CTTNBP2NL (CTTNBP2 N-terminal like) in Sus scrofa

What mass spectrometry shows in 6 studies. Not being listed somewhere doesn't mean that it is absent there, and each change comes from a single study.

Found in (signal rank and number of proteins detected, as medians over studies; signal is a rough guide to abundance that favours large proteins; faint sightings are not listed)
granulosa cells  rank 1600 of 4300 (1 study)
endometrium  rank 1700 of 5100 (1 study)
anterior pituitary cells  rank 2400 of 6400 (1 study)
pancreatic ductal organoids  rank 3300 of 8300 (1 study)
stomach pylorus  rank 2000 of 3000 (1 study)
lung  rank 3100 of 4600 (1 study)